## Burkholderia cenocepacia BCAS0126 – MarR family regulatory protein/acetyltransferase

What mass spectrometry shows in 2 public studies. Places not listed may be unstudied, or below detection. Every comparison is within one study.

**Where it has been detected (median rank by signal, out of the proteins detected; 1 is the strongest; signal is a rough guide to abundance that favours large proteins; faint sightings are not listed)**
  cultured cells | #2200 of 3200 (2 studies, 1800 to 2700)

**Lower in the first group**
  Burkholderia cenocepacia K56-2 whole cells grown in LB; pglL deletion vs wild type: 1.6-fold (n=5)
  Burkholderia cenocepacia K56-2 whole cells grown in LB; OGC deletion vs wild type: 1.8-fold (n=5)
  Burkholderia cenocepacia K56-2 whole cells grown in LB; pglL and OGC double deletion vs wild type: 2-fold (n=5)